# Proteins in synaptosomes from human iPSC-derived motor neuron networks [1-369 of 3322]

Synaptosomes, which are resealed nerve terminals isolated by fractionation, were prepared from motor neuron networks derived from induced pluripotent stem cells. The networks included ones derived from patients with amyotrophic lateral sclerosis, a fatal disease in which motor neurons degenerate and synapses are affected early. Some networks were briefly treated with tetraethylammonium, a potassium channel blocker used to induce chemical long-term potentiation. All samples are pooled here, regardless of treatment or donor group.

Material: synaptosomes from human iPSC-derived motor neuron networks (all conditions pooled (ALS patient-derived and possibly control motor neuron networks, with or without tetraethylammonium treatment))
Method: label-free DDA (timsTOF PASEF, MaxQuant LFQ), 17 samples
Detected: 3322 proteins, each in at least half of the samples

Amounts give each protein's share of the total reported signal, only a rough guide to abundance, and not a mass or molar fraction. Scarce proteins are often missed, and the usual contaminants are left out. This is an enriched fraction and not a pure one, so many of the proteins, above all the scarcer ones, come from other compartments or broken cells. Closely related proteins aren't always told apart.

| rank | gene name | amount (%) | annotated in |
| --- | --- | --- | --- |
| 1 | TMSB10 | 2.4 | cytoplasm and cytoskeleton |
| 2 | CFL1 | 1.2 | nucleus and cytoplasm |
| 3 | STMN1 | 1.1 | cytoplasm and cytoskeleton |
| 4 | TUBB | 1.1 | cytoplasm and cytoskeleton |
| 5 | YWHAE | 0.95 | nucleus and cytoplasm |
| 6 | BASP1 | 0.94 | cell membrane and cell projection |
| 7 | YWHAZ | 0.88 | cytoplasm and melanosome |
| 8 | TUBB2B | 0.84 | cytoplasm and cytoskeleton |
| 9 | TUBB3 | 0.77 | cytoplasm and cytoskeleton |
| 10 | YWHAG | 0.73 | cytoplasm and cytosol |
| 11 | VIM | 0.7 | cytoplasm and cytoskeleton |
| 12 | GAPDH | 0.68 | cytoplasm and cytosol |
| 13 | ARHGDIA | 0.63 | cytoplasm |
| 14 | CRABP1 | 0.59 | cytoplasm |
| 15 | YWHAQ | 0.55 | cytoplasm |
| 16 | PDLIM1 | 0.53 | cytoplasm and cytoskeleton |
| 17 | MIF | 0.52 | secreted and cytoplasm |
| 18 | DDAH2 | 0.52 | cytoplasm and mitochondrion |
| 19 | TUBB2A | 0.49 | cytoplasm and cytoskeleton |
| 20 | YWHAH | 0.49 |  |
| 21 | CKB | 0.46 | cytoplasm and cytosol |
| 22 | PPIA | 0.46 | cytoplasm and secreted |
| 23 | NEFM | 0.46 | cytoplasm and cytoskeleton |
| 24 | SFN | 0.44 | cytoplasm and nucleus |
| 25 | NEFL | 0.44 | cell projection and axon |
| 26 | TMSB4X | 0.4 | cytoplasm and cytoskeleton |
| 27 | HSPD1 | 0.39 | mitochondrion |
| 28 | SNCG | 0.39 | cytoplasm and perinuclear region |
| 29 | DPYSL2 | 0.39 |  |
| 30 | LDHB | 0.39 | cytoplasm and mitochondrion |
| 31 | ATP5F1B | 0.38 | mitochondrion |
| 32 | MARCKSL1 | 0.34 | cytoplasm and cytoskeleton |
| 33 | H1-5 | 0.33 | nucleus and chromosome |
| 34 | MAP1B | 0.33 | cytoplasm and cytoskeleton |
| 35 | JPT1 | 0.32 | nucleus and cytoplasm |
| 36 | ENO2 | 0.32 | cytoplasm and cell membrane |
| 37 | ENO1 | 0.3 | cytoplasm and cell membrane |
| 38 | GSTP1 | 0.3 | cytoplasm and mitochondrion |
| 39 | UCHL1 | 0.3 | cytoplasm and endoplasmic reticulum |
| 40 | RBP1 | 0.3 | cytoplasm and lipid droplet |
| 41 | ALDH1A2 | 0.3 | cytoplasm |
| 42 | COTL1 | 0.28 | cytoplasm and cytoskeleton |
| 43 | TAGLN3 | 0.28 |  |
| 44 | EEF1A1/EEF1A1P5 | 0.28 | cytoplasm and nucleus |
| 45 | SNAP25 | 0.28 | cytoplasm and perinuclear region |
| 46 | GDI1 | 0.26 | cytoplasm and Golgi |
| 47 | LGALS1 | 0.26 | secreted and extracellular space |
| 48 | INA | 0.25 |  |
| 49 | VAMP2 | 0.24 | cytoplasmic vesicle and secretory vesicle |
| 50 | H1-4 | 0.24 | nucleus and chromosome |
| 51 | GNB1 | 0.23 |  |
| 52 | CCT3 | 0.23 | cytoplasm |
| 53 | H4C1 | 0.23 | nucleus and chromosome |
| 54 | GAP43 | 0.22 | cell membrane and cell projection |
| 55 | ATP8A1 | 0.22 | cytoplasmic vesicle and secretory vesicle |
| 56 | GDI2 | 0.21 | cytoplasm and membrane |
| 57 | DYNLRB1 | 0.21 | cytoplasm and cytoskeleton |
| 58 | STMN2 | 0.21 | cytoplasm and perinuclear region |
| 59 | NPM1 | 0.2 | nucleus and nucleolus |
| 60 | H1-2 | 0.2 | nucleus and chromosome |
| 61 | TKT | 0.2 |  |
| 62 | HSP90AB1 | 0.2 | cytoplasm and melanosome |
| 63 | ALDOA | 0.19 | cytoplasm and myofibril |
| 64 | DPYSL5 | 0.19 | cytoplasm |
| 65 | TCP1 | 0.19 | cytoplasm and cytosol |
| 66 | PRDX1 | 0.19 | cytoplasm and melanosome |
| 67 | NAP1L4 | 0.19 | nucleus and cytoplasm |
| 68 | MAP2 | 0.19 | cytoplasm and cytoskeleton |
| 69 | MAP1LC3B/MAP1LC3B2 | 0.19 | cytoplasmic vesicle and autophagosome membrane |
| 70 | PAFAH1B3 | 0.18 | cytoplasm |
| 71 | HSP90AA1 | 0.18 | nucleus and cytoplasm |
| 72 | YWHAB | 0.18 | cytoplasm and melanosome |
| 73 | MAPRE2 | 0.18 | cytoplasm and cytoskeleton |
| 74 | DYNC1H1 | 0.18 | cytoplasm and cytoskeleton |
| 75 | VCP | 0.18 | cytoplasm and cytosol |
| 76 | CCT6A | 0.18 | cytoplasm |
| 77 | ANXA2/ANXA2P2 | 0.18 | secreted and extracellular space |
| 78 | BLTP3A | 0.18 | late endosome |
| 79 | CXADR | 0.18 | cell membrane and basolateral cell membrane |
| 80 | HSPA5 | 0.17 | endoplasmic reticulum and melanosome |
| 81 | PARK7 | 0.17 | cell membrane and cytoplasm |
| 82 | TMSB15C/TMSB15B/TMSB15A | 0.17 | cytoplasm and cytoskeleton |
| 83 | RTN3 | 0.17 | endoplasmic reticulum and Golgi |
| 84 | HSPB1 | 0.17 | cytoplasm and nucleus |
| 85 | VAT1 | 0.17 | cytoplasm and mitochondrion |
| 86 | GNB2 | 0.17 | cytoplasm and perinuclear region |
| 87 | NIPSNAP1 | 0.17 | mitochondrion |
| 88 | PGAM1/PGAM4 | 0.16 |  |
| 89 | ZYX | 0.16 | cytoplasm and cytoskeleton |
| 90 | STRAP | 0.16 | cytoplasm and nucleus |
| 91 | UBE2V1 | 0.16 | nucleus |
| 92 | CCT4 | 0.16 | cytoplasm and melanosome |
| 93 | ACTR3 | 0.16 | cytoplasm and cytoskeleton |
| 94 | SOD1 | 0.16 | cytoplasm and nucleus |
| 95 | CAP1 | 0.15 | cell membrane |
| 96 | UBE2V2 | 0.15 |  |
| 97 | CCT2 | 0.15 | cytoplasm |
| 98 | ACOT7 | 0.15 | cytoplasm and cytosol |
| 99 | PHB1 | 0.15 | mitochondrion and nucleus |
| 100 | CRYAB | 0.15 | cytoplasm and nucleus |
| 101 | ATP5PO | 0.15 | mitochondrion |
| 102 | YBX1 | 0.15 | cytoplasm and nucleus |
| 103 | SH3BGRL3 | 0.15 | cytoplasm and cytosol |
| 104 | IDH1 | 0.15 | cytoplasm and cytosol |
| 105 | HSPA9 | 0.15 | mitochondrion and nucleus |
| 106 | TAGLN | 0.14 | cytoplasm |
| 107 | WARS1 | 0.14 | cytoplasm |
| 108 | TPPP3 | 0.14 | cytoplasm and cytoskeleton |
| 109 | TUFM | 0.14 | mitochondrion |
| 110 | SYN3 | 0.14 | cytoplasmic vesicle and secretory vesicle |
| 111 | GNG2 | 0.14 | cell membrane |
| 112 | ATP5F1A | 0.14 | mitochondrion and cell membrane |
| 113 | CAPZA1 | 0.14 | cytoplasm and cytoskeleton |
| 114 | EMC7 | 0.14 | endoplasmic reticulum |
| 115 | TRIM28 | 0.13 | nucleus |
| 116 | TAGLN2 | 0.13 |  |
| 117 | PES1 | 0.13 | nucleus and nucleolus |
| 118 | RTN4 | 0.13 | endoplasmic reticulum and cell membrane |
| 119 | SNCA | 0.13 | cytoplasm and membrane |
| 120 | ARID1B | 0.13 | nucleus |
| 121 | RPL23A | 0.13 | cytoplasm and nucleus |
| 122 | MAP6 | 0.13 | cytoplasm and cytoskeleton |
| 123 | MARCKS | 0.13 | cell membrane and cytoplasm |
| 124 | EXOC7 | 0.13 | cytoplasm and cytosol |
| 125 | PRDX3 | 0.13 | mitochondrion and cytoplasm |
| 126 | TUBB4B | 0.13 | cytoplasm and cytoskeleton |
| 127 | SCRN1 | 0.13 | cytoplasm |
| 128 | ATP6V1E1 | 0.13 | apical cell membrane and cytoplasmic vesicle |
| 129 | PTMA | 0.13 | nucleus |
| 130 | PHGDH | 0.13 |  |
| 131 | PRDX6 | 0.13 | cytoplasm and lysosome |
| 132 | ATP5ME | 0.13 | mitochondrion |
| 133 | LAMC1 | 0.12 | secreted and extracellular space |
| 134 | TBCA | 0.12 | cytoplasm and cytoskeleton |
| 135 | CFL2 | 0.12 | nucleus and cytoplasm |
| 136 | PAFAH1B2 | 0.12 | cytoplasm |
| 137 | UMOD | 0.12 | apical cell membrane and basolateral cell membrane |
| 138 | AK1 | 0.12 | cytoplasm |
| 139 | HSPA12A | 0.12 | cytoplasm and nucleus |
| 140 | LRRC47 | 0.12 |  |
| 141 | RANBP1 | 0.12 |  |
| 142 | PFDN1 | 0.12 |  |
| 143 | HSPA1B/HSPA1A | 0.12 | cytoplasm and cytoskeleton |
| 144 | GANAB | 0.12 | endoplasmic reticulum and Golgi |
| 145 | PAK2 | 0.12 | cytoplasm and nucleus |
| 146 | MDH1 | 0.12 | cytoplasm and cytosol |
| 147 | HINT1 | 0.12 | cytoplasm and nucleus |
| 148 | SCAMP3 | 0.12 | membrane |
| 149 | SPTBN1 | 0.12 | cytoplasm and cytoskeleton |
| 150 | ILF3 | 0.12 | nucleus and nucleolus |
| 151 | MDH2 | 0.12 | mitochondrion |
| 152 | DPYSL4 | 0.12 | cytoplasm |
| 153 | PGK1 | 0.12 | cytoplasm and cytosol |
| 154 | CDV3 | 0.11 | cytoplasm |
| 155 | ATP6V1A | 0.11 | cytoplasm and cytosol |
| 156 | EEF2 | 0.11 | cytoplasm and nucleus |
| 157 | RPL6 | 0.11 | cytoplasm and cytosol |
| 158 | PSMD1 | 0.11 |  |
| 159 | RPS21 | 0.11 | cytoplasm and cytosol |
| 160 | CCT8 | 0.11 | cytoplasm and cytoskeleton |
| 161 | ARPC5 | 0.11 | cytoplasm and cytoskeleton |
| 162 | PFN2 | 0.11 | cytoplasm and cytoskeleton |
| 163 | PSMD12 | 0.11 |  |
| 164 | FARP1 | 0.11 | cell membrane and synapse |
| 165 | AMPD2 | 0.11 |  |
| 166 | CLTC | 0.11 | cytoplasmic vesicle membrane and membrane |
| 167 | RPL7 | 0.11 | cytoplasm |
| 168 | EEF1G | 0.11 |  |
| 169 | AHCY | 0.11 | cytoplasm and melanosome |
| 170 | RHOA | 0.11 | cell membrane and cytoplasm |
| 171 | ATP1A3 | 0.11 | cell membrane |
| 172 | CLU | 0.11 | secreted and cytoplasm |
| 173 | MATR3 | 0.11 | nucleus |
| 174 | HNRNPM | 0.11 | nucleus and nucleolus |
| 175 | YARS1 | 0.1 | cytoplasm and nucleus |
| 176 | ERH | 0.1 | nucleus |
| 177 | CCT5 | 0.1 | cytoplasm and cytoskeleton |
| 178 | SEPTIN2 | 0.1 | cytoplasm and cytoskeleton |
| 179 | TPI1 | 0.1 | cytoplasm |
| 180 | CALM3/CALM2/CALM1 | 0.1 | cytoplasm and cytoskeleton |
| 181 | CRMP1 | 0.1 | cytoplasm and cytoskeleton |
| 182 | RPS20 | 0.1 | cytoplasm |
| 183 | PRDX2 | 0.1 | cytoplasm |
| 184 | MYH9 | 0.1 | cytoplasm and cytoskeleton |
| 185 | PAK3 | 0.1 | cytoplasm |
| 186 | ATG2B | 0.099 | preautophagosomal structure membrane and lipid droplet |
| 187 | GTF3C4 | 0.099 | nucleus |
| 188 | PFN1 | 0.099 | cytoplasm and cytoskeleton |
| 189 | FASN | 0.098 | cytoplasm and melanosome |
| 190 | RPLP1 | 0.098 |  |
| 191 | UQCRC2 | 0.098 | mitochondrion |
| 192 | MAPK1 | 0.097 | cytoplasm and cytoskeleton |
| 193 | PDIA6 | 0.097 | endoplasmic reticulum and cell membrane |
| 194 | VGF | 0.097 | secreted and cytoplasmic vesicle |
| 195 | CTNNB1 | 0.097 | cytoplasm and nucleus |
| 196 | SLC25A11 | 0.095 | mitochondrion |
| 197 | TNC | 0.094 | secreted and extracellular space |
| 198 | GOT2 | 0.093 | mitochondrion and cell membrane |
| 199 | DDAH1 | 0.093 |  |
| 200 | ATP6V1B2 | 0.093 | apical cell membrane and melanosome |
| 201 | HSP90B1 | 0.093 | endoplasmic reticulum and sarcoplasmic reticulum lumen |
| 202 | SEPTIN7 | 0.092 | cytoplasm and chromosome |
| 203 | SLC25A3 | 0.092 | mitochondrion |
| 204 | SSBP1 | 0.091 | mitochondrion |
| 205 | PEBP1 | 0.091 | cytoplasm |
| 206 | PDIA3 | 0.09 | endoplasmic reticulum and melanosome |
| 207 | FAM171A2 | 0.09 | membrane |
| 208 | GGH | 0.09 | secreted and extracellular space |
| 209 | GOT1 | 0.089 | cytoplasm |
| 210 | EIF4A1 | 0.089 | cytoplasm and perinuclear region |
| 211 | LAMB1 | 0.089 | secreted and extracellular space |
| 212 | KHSRP | 0.089 | nucleus and cytoplasm |
| 213 | CORO1B | 0.089 | cytoplasm and cytoskeleton |
| 214 | PSMA1 | 0.088 | cytoplasm and nucleus |
| 215 | SARS1 | 0.088 | cytoplasm and nucleus |
| 216 | CRIP2 | 0.088 |  |
| 217 | ABRACL | 0.087 |  |
| 218 | HMGA2 | 0.086 | nucleus |
| 219 | CSE1L | 0.086 | cytoplasm and nucleus |
| 220 | PLPPR3 | 0.086 | membrane |
| 221 | SLC7A5 | 0.086 | apical cell membrane and cell membrane |
| 222 | PALM | 0.086 | cell membrane and cell projection |
| 223 | PGD | 0.086 | cytoplasm |
| 224 | SCRIB | 0.086 | cell membrane and cell junction |
| 225 | RPL15 | 0.085 | cytoplasm |
| 226 | CLTA | 0.084 | cytoplasmic vesicle membrane and membrane |
| 227 | RPSA/RPSA2 | 0.084 | cell membrane and cytoplasm |
| 228 | DTD1 | 0.084 | nucleus and cytoplasm |
| 229 | SNRPE | 0.083 | cytoplasm and cytosol |
| 230 | NES | 0.083 |  |
| 231 | SFPQ | 0.083 | nucleus and cytoplasm |
| 232 | SERBP1 | 0.083 | cytoplasm and nucleus |
| 233 | DSTN | 0.082 |  |
| 234 | HSPG2 | 0.082 | secreted and extracellular space |
| 235 | MICAL3 | 0.082 | cytoplasm and cell cortex |
| 236 | PCMT1 | 0.082 | cytoplasm and cytosol |
| 237 | USP5 | 0.082 | cytoplasm and stress granule |
| 238 | ATAT1 | 0.082 | cytoplasm and membrane |
| 239 | PA2G4 | 0.081 | cytoplasm and nucleus |
| 240 | RHOB | 0.081 | late endosome membrane and cell membrane |
| 241 | SST | 0.081 | secreted |
| 242 | HMGA1 | 0.081 | nucleus and chromosome |
| 243 | EIF5A/EIF5A2/EIF5AL1 | 0.08 | cytoplasm and nucleus |
| 244 | PIN1 | 0.079 | nucleus and cytoplasm |
| 245 | RAB11B/RAB11A | 0.079 | recycling endosome membrane and cytoplasmic vesicle |
| 246 | PSMA5 | 0.079 | cytoplasm and nucleus |
| 247 | PAICS | 0.078 |  |
| 248 | SERPINH1 | 0.078 | endoplasmic reticulum |
| 249 | CANX | 0.078 | endoplasmic reticulum and mitochondrion |
| 250 | NID1 | 0.078 | secreted and extracellular space |
| 251 | NSF | 0.077 | cytoplasm |
| 252 | FKBP1A | 0.076 | cytoplasm and cytosol |
| 253 | FXYD6 | 0.076 | cell membrane |
| 254 | ACAT2 | 0.076 | cytoplasm and cytosol |
| 255 | ITGA6 | 0.075 | cell membrane |
| 256 | RPS9 | 0.075 | cytoplasm and nucleus |
| 257 | SYN1 | 0.075 | synapse and Golgi |
| 258 | MAPRE1 | 0.075 | cytoplasm and cytoskeleton |
| 259 | RPL3 | 0.074 | nucleus and nucleolus |
| 260 | RPLP2 | 0.074 |  |
| 261 | COX5A | 0.073 | mitochondrion |
| 262 | L1CAM | 0.073 | cell membrane and cell projection |
| 263 | SEPTIN11 | 0.073 | cytoplasm and cytoskeleton |
| 264 | ITGB1 | 0.073 | cell membrane and cell projection |
| 265 | RPL8 | 0.073 | cytoplasm |
| 266 | CTNNA2 | 0.073 | cell membrane and cytoplasm |
| 267 | ATP5PD | 0.073 | mitochondrion |
| 268 | GNAO1 | 0.073 | cell membrane and membrane |
| 269 | PPP2R1A | 0.072 | cytoplasm and nucleus |
| 270 | VPS35 | 0.072 | cytoplasm and membrane |
| 271 | DENR | 0.072 | cytoplasm |
| 272 | KRT18 | 0.072 | nucleus and cytoplasm |
| 273 | IRGQ | 0.072 | lysosome and cytoplasmic vesicle |
| 274 | TUBB4A | 0.072 | cytoplasm and cytoskeleton |
| 275 | PRDX5 | 0.072 | mitochondrion and cytoplasm |
| 276 | HNRNPL | 0.071 | nucleus and nucleoplasm |
| 277 | CTTN | 0.071 | cytoplasm and cytoskeleton |
| 278 | NSDHL | 0.071 | endoplasmic reticulum and lipid droplet |
| 279 | HMGCS1 | 0.071 | cytoplasm |
| 280 | RPS29 | 0.071 | cytoplasm and cytosol |
| 281 | XRCC5 | 0.071 | nucleus and nucleolus |
| 282 | BRK1 | 0.07 | cytoplasm and cytoskeleton |
| 283 | ACTR1A | 0.07 | cytoplasm and cytoskeleton |
| 284 | STX12 | 0.069 | endosome membrane and Golgi |
| 285 | PDCD5 | 0.069 |  |
| 286 | ADH5 | 0.068 | cytoplasm |
| 287 | LDHA | 0.068 | cytoplasm |
| 288 | PLPPR1 | 0.068 | cell membrane and cell projection |
| 289 | STIP1 | 0.068 | cytoplasm and nucleus |
| 290 | SMARCA4 | 0.068 | nucleus |
| 291 | PFKL | 0.068 | cytoplasm |
| 292 | NONO | 0.068 | nucleus and nucleolus |
| 293 | CAND1 | 0.067 | cytoplasm and nucleus |
| 294 | GPM6B | 0.067 | cell membrane |
| 295 | PGRMC1 | 0.067 | microsome membrane and smooth endoplasmic reticulum membrane |
| 296 | PSMD2 | 0.067 |  |
| 297 | RPS16 | 0.067 | cytoplasm and nucleus |
| 298 | PSMD11 | 0.066 | nucleus and cytoplasm |
| 299 | RUFY3 | 0.066 | cytoplasm and endomembrane system |
| 300 | SGTA | 0.066 | cytoplasm and nucleus |
| 301 | DBN1 | 0.066 | cytoplasm and cell projection |
| 302 | HSPA4 | 0.066 | cytoplasm |
| 303 | H2BC14 | 0.066 | nucleus and chromosome |
| 304 | RAB1A | 0.066 | Golgi and endoplasmic reticulum |
| 305 | FSCN1 | 0.066 | cytoplasm and cytosol |
| 306 | PFDN2 | 0.065 | nucleus and cytoplasm |
| 307 | EEF1B2 | 0.065 |  |
| 308 | MRPS18B | 0.064 | mitochondrion |
| 309 | KRT8 | 0.064 | cytoplasm and nucleus |
| 310 | DBI | 0.063 | endoplasmic reticulum and Golgi |
| 311 | CADPS | 0.063 | synapse and cytoplasmic vesicle |
| 312 | UBA1 | 0.063 | cytoplasm and mitochondrion |
| 313 | OTUD6B | 0.063 |  |
| 314 | CEP170 | 0.063 | cytoplasm and cytoskeleton |
| 315 | CKAP4 | 0.062 | endoplasmic reticulum and cell membrane |
| 316 | RPL18 | 0.062 | cytoplasm and cytosol |
| 317 | PPP1R14B | 0.062 | cytoplasm |
| 318 | PHPT1 | 0.062 | cytoplasm |
| 319 | FUS | 0.061 | nucleus |
| 320 | KHDRBS1 | 0.061 | nucleus and cytoplasm |
| 321 | RPS5 | 0.061 | cytoplasm and nucleus |
| 322 | UBQLN2 | 0.061 | cytoplasm and nucleus |
| 323 | ATP6V1D | 0.061 | membrane and cytoplasmic vesicle |
| 324 | UBE2M | 0.06 |  |
| 325 | ACO2 | 0.06 | mitochondrion |
| 326 | VDAC1 | 0.06 | mitochondrion and cell membrane |
| 327 | ADRM1 | 0.06 | cytoplasm and nucleus |
| 328 | LAMA1 | 0.06 | secreted and extracellular space |
| 329 | UBE2N | 0.06 | nucleus and cytoplasm |
| 330 | RAB10 | 0.06 | cytoplasmic vesicle membrane and Golgi |
| 331 | GLIPR2 | 0.06 | Golgi |
| 332 | RHOC | 0.06 | cell membrane and cleavage furrow |
| 333 | RTN1 | 0.059 | endoplasmic reticulum and Golgi |
| 334 | RPS4X | 0.059 | cytoplasm and nucleus |
| 335 | MYL6 | 0.059 |  |
| 336 | KIF5C | 0.059 | cytoplasm and cytoskeleton |
| 337 | IMPA1 | 0.059 | cytoplasm |
| 338 | GMFB | 0.059 |  |
| 339 | TXN | 0.059 | nucleus and cytoplasm |
| 340 | KLC1 | 0.058 | cell projection and growth cone |
| 341 | HNRNPA0 | 0.058 | nucleus |
| 342 | CORO1C | 0.058 | cell membrane and cell projection |
| 343 | VDAC2 | 0.058 | mitochondrion and membrane |
| 344 | CAPRIN1 | 0.058 | cytoplasm and cytoplasmic ribonucleoprotein granule |
| 345 | CAT | 0.058 | peroxisome |
| 346 | CASP2 | 0.058 |  |
| 347 | VAT1L | 0.057 |  |
| 348 | PYGB | 0.057 |  |
| 349 | EIF4B | 0.057 |  |
| 350 | TUBB8/TUBB8B | 0.057 | cytoplasm and cytoskeleton |
| 351 | CAPZA2 | 0.057 |  |
| 352 | PCBP1 | 0.057 | nucleus and cytoplasm |
| 353 | CADM3 | 0.057 | cell membrane and cell junction |
| 354 | CENPV | 0.056 | chromosome and centromere |
| 355 | CYRIB | 0.056 | membrane and mitochondrion |
| 356 | VTA1 | 0.056 | cytoplasm and endosome membrane |
| 357 | SHMT2 | 0.055 | mitochondrion and cytoplasm |
| 358 | HIGD1A | 0.055 | mitochondrion |
| 359 | FKBP4 | 0.055 | cytoplasm and cytosol |
| 360 | VAMP1 | 0.055 | cytoplasmic vesicle and secretory vesicle |
| 361 | PPHLN1 | 0.055 | nucleus and cytoplasm |
| 362 | RAB14 | 0.055 | recycling endosome and early endosome membrane |
| 363 | UQCRC1 | 0.055 | mitochondrion |
| 364 | PDLIM4 | 0.055 | cytoplasm and cytoskeleton |
| 365 | KRAS | 0.055 | cell membrane and endomembrane system |
| 366 | SRSF1 | 0.054 | cytoplasm and nucleus |
| 367 | RPS11 | 0.054 | cytoplasm and nucleus |
| 368 | ZNF428 | 0.054 |  |
| 369 | PGRMC2 | 0.054 | membrane and nucleus |

The top of the list is dominated by the neuronal cytoskeleton, including beta-III tubulin (TUBB3), the neurofilaments NEFM and NEFL, stathmin, BASP1 and gamma-synuclein, alongside 14-3-3 proteins and the presynaptic SNARE protein SNAP25. CRABP1, RBP1 and ALDH1A2 are retinoid-handling proteins, consistent with the retinoic acid patterning commonly used to make spinal motor neurons. Synaptosome preparations from cultured neurons are crude, so abundant cytosolic, glycolytic and mitochondrial proteins are also strongly represented.